Chlorocebus sabaeus MACROD1 (Mono-ADP ribosylhydrolase 1)

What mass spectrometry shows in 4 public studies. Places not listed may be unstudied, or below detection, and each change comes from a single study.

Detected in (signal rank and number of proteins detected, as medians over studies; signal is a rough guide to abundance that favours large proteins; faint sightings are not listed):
COS-7 cells: rank 2900 of 7900 (1 study)
Vero E6 cells: rank 2500 of 5100 (2 studies, 2400 to 2600)
Vero E6 cells (Chlorocebus sabaeus with Severe acute respiratory syndrome coronavirus 2): rank 2800 of 4400 (3 studies, 1400 to 2900)